# Proteasome subunit alpha type (LOC107958303), Gossypium hirsutum

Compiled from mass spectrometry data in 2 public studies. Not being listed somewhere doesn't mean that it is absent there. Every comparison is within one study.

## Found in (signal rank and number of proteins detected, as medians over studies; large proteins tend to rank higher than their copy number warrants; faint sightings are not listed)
• pollen, uninucleate microspore stage: no. 62 of 4400 (1 study)
• pollen, tetrad stage: no. 83 of 4400 (1 study)
• pollen, binucleate microspore stage: no. 140 of 4500 (1 study)
• anther: no. 160 of 3100 (1 study)
• leaf: no. 180 of 3000 (1 study)
• mature pollen: no. 340 of 4400 (1 study)
• pollen: no. 510 of 810 (1 study)